**Septin-2 (Septin2) in Drosophila melanogaster**

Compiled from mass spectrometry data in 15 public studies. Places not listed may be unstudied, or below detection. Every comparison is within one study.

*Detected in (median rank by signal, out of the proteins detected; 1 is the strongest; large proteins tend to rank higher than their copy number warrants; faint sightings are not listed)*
S2R+ cells	rank 680 of 4200 (1 study)
head	rank 910 of 5300 (3 studies, 500 to 1200)
prepupa	rank 1100 of 6900 (1 study)
S2 cells (Drosophila melanogaster with Cricket paralysis virus)	rank 500 of 1400 (1 study)
S2 cells	rank 520 of 1400 (1 study)
embryo	rank 930 of 1600 (1 study)
testis	rank 1900 of 5700 (1 study)
preblastoderm embryo extract	rank 1600 of 2500 (1 study)
larva	rank 2400 of 5100 (2 studies)
whole body	rank 2500 of 4900 (2 studies, 1700 to 3300)

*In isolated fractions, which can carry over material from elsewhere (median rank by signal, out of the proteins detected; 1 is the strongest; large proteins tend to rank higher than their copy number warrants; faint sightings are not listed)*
L2-4 cells, soluble nuclear extract	rank 200 of 3800 (1 study)
L2-4 cells, chromatin	rank 240 of 3400 (1 study)
embryo, nucleus	rank 400 of 3600 (1 study)
brain, mitochondria	rank 310 of 2000 (1 study)
Kc167 cells, nucleus	rank 470 of 3600 (1 study)
L2-4 cells, cytoplasm	rank 660 of 3300 (1 study)
L2-4 cells, membranes	rank 850 of 3900 (1 study)
L2-4 cells, final pellet	rank 950 of 3300 (1 study)